== Sphingomyelin synthase-related protein 1 (Samd8), Mus musculus [Q9DA37] ==

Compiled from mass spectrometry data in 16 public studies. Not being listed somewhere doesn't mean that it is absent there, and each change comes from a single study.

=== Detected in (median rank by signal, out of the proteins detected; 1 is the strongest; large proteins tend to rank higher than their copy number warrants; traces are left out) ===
primary neurons — no. 3400 of 9200 (1 study)
spinal cord stem cell cultures — no. 3100 of 7700 (1 study)
cortical neurons — no. 3400 of 6900 (1 study)
testis — no. 4100 of 8400 (1 study)
dorsal root ganglion — no. 4800 of 7600 (2 studies, 2900 to 6700)
brain — no. 4500 of 6700 (3 studies, 3200 to 4800)
hippocampal neurons — no. 5500 of 8000 (1 study)
intestine — no. 5600 of 8000 (1 study)
MIN6 cells — no. 5700 of 8300 (1 study)
IMG microglial cells — no. 5700 of 8300 (1 study)
hepatoma cells — no. 6000 of 8600 (1 study)

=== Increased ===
round spermatids vs late diplotene spermatocytes [sorted male germ cells from mouse testis]: 1.7x (n=3)

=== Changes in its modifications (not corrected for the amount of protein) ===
S15 phosphorylation (Q9DA37): TrkC D240A;D242A knock-in vs wild type [cortex of 4-6 week-old mice]: 1.3x higher (n=4)
S15 phosphorylation (Q9DA37): 32 °C vs 37 °C, both in 350 mOsm/l medium [quiescent primary lung fibroblasts from mice, grown to confluence in culture]: 1.6x lower (n=2)